== Equus caballus serine/arginine repetitive matrix 2 (SRRM2) [ENSECAP00000009535] ==

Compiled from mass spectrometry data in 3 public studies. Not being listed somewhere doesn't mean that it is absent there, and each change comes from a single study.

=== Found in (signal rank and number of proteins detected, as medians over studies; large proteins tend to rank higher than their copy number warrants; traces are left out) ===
• myofibroblasts	rank 930 of 3200 (1 study)
• right ventricle	rank 2000 of 4600 (1 study)
• right atrium	rank 2000 of 4800 (1 study)
• left atrium	rank 2000 of 4500 (1 study)
• left ventricle	rank 2200 of 4500 (1 study)
• superficial digital flexor tendon	rank 2500 of 4600 (1 study)

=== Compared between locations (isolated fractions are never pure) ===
• superficial digital flexor tendon vs common digital extensor tendon, in Equus caballus: 1.5x higher (n=19)